## PRDX6, Peroxiredoxin-6 in Felis catus

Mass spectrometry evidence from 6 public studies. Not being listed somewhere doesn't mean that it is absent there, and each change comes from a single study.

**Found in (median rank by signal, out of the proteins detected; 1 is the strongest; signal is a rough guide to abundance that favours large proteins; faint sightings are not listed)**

brain	rank 68 of 1300 (1 study)
renal cortex	rank 100 of 2600 (1 study)
heart	rank 60 of 530 (1 study)
renal medulla	rank 130 of 2400 (1 study)
skeletal muscle	rank 140 of 2100 (1 study)
oocytes	rank 220 of 3200 (1 study)
blood serum	rank 310 of 1600 (1 study)
connective tissue	rank 350 of 1800 (1 study)